# GND2 (6-phosphogluconate dehydrogenase, decarboxylating 2), Saccharomyces cerevisiae [P53319]

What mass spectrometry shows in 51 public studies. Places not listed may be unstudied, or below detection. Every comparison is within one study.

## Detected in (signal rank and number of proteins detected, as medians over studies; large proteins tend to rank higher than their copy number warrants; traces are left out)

yeast bread (Triticum aestivum with Saccharomyces cerevisiae) — rank 500 of 1400 (1 study)
cultured cells — rank 850 of 3500 (39 studies, middle half 400 to 1500)
colonies — rank 910 of 2500 (1 study)

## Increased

tunicamycin (4 h) vs untreated — wild-type Saccharomyces cerevisiae cells grown in SCD medium — quantified only in WT tunicamycin 4 h (n=4)
tunicamycin (4 h) vs untreated, in rpn4 deletion cells — wild-type Saccharomyces cerevisiae cells grown in SCD medium — quantified only in rpn4 tunicamycin 4 h (n=4)
replicatively aged vs young cells, both under caloric restriction — whole-cell extracts of Saccharomyces cerevisiae cells sorted by replicative age — 31-fold (n=3)
42 °C for 60 min vs 25 °C, wild type — Saccharomyces cerevisiae cells — quantified only in WT pellet 42C (n=3)
GC7 vs no GC7, both in spe1 deletion under 6 h nitrogen starvation — Saccharomyces cerevisiae BY4741 yeast cells — 1.8-fold (n=4)
heat stress (39 C) vs unstressed — formaldehyde cross-linked total lysate (low-speed clarified) of Saccharomyces cerevisiae cells expressing Myc-tagged Tpk3 — quantified only in heat stress (n=3)
2 h glycerol at 37°C vs glucose, wild type — Saccharomyces cerevisiae BY4741 cells — 5.9-fold (n=4)
ethanol vs glucose as carbon source, wild type — Saccharomyces cerevisiae cells — quantified only in WT ethanol (n=4)
prior heat shock vs no heat shock, 1 h glucose starvation — haploid Saccharomyces cerevisiae cells grown in SCD medium — 7-fold (n=4)
prior heat shock vs no heat shock, 20 h glucose starvation — haploid Saccharomyces cerevisiae cells grown in SCD medium — 5.4-fold (n=4)
prior heat shock vs no heat shock, 1 h glucose starvation with antimycin A — haploid Saccharomyces cerevisiae cells grown in SCD medium — 7.7-fold (n=4)
prior heat shock vs no heat shock, 20 h glucose starvation with antimycin A — haploid Saccharomyces cerevisiae cells grown in SCD medium — 7.5-fold (n=4)

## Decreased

whi2 deletion vs wild type — Saccharomyces cerevisiae P1 strain colonies grown 4 days on GMA medium — 1.8-fold (n=3)
psr1 psr2 double deletion vs wild type — Saccharomyces cerevisiae P1 strain colonies grown 4 days on GMA medium — 2.7-fold (n=3)
nitrogen limitation (C/N 30) vs carbon limitation — Saccharomyces cerevisiae chemostat cultures at dilution rate 0.2 per hour — 6.1-fold (n=2)
nitrogen limitation (C/N 50) vs carbon limitation — Saccharomyces cerevisiae chemostat cultures at dilution rate 0.2 per hour — 3.4-fold (n=2)
nitrogen limitation (C/N 115) vs carbon limitation — Saccharomyces cerevisiae chemostat cultures at dilution rate 0.2 per hour — 3.2-fold (n=2)
two-compartment scale-down system with glucose gradients vs single well-mixed chemostat — glucose-limited chemostat cultures of Saccharomyces cerevisiae CEN.PK113-7D — 3.5-fold (n=18)
glycerol-evolved clones vs parental strain, grown in the glycerol evolution medium — diploid wine yeast Saccharomyces cerevisiae cultures grown in the glycerol evolution medium (glycerol, phenylalanine, threonine) — 2.7-fold (n=3)
Hsf1 depletion with Msn2/Msn4 deletion vs wild type, at 42 °C for 60 min — Saccharomyces cerevisiae cells — quantified only in WT pellet 42C (n=3)
PMR1 deletion vs wild type — Saccharomyces cerevisiae cells grown on synthetic minimal glucose medium for 24 h — 1.5-fold (n=3)
pho81 deletion vs wild type, both under phosphate starvation — Saccharomyces cerevisiae W303-derived yeast cells — 5.3-fold (n=3)
atg13 pho81 double deletion vs wild type, both under phosphate starvation — Saccharomyces cerevisiae W303-derived yeast cells — 5.5-fold (n=3)
atg13 pho81 double deletion vs wild type, both under nitrogen starvation — Saccharomyces cerevisiae W303-derived yeast cells — 12-fold (n=3)
Su9 presequence-Mge1 vs native Mge1, both under PSD1 overexpression stress — whole-cell lysates of W303 yeast expressing V5-Pdr3 — 2-fold (n=3)
oleate vs glucose as carbon source — whole cells of Saccharomyces cerevisiae strain BY4741 — 2.5-fold (n=4)

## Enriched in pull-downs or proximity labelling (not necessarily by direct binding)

FLAG-tagged Jlp2 pull-down vs HA-tagged Jlp2 control — anti-FLAG pull-downs from Saccharomyces cerevisiae cells — quantified only in Jlp2-FLAG (n=4)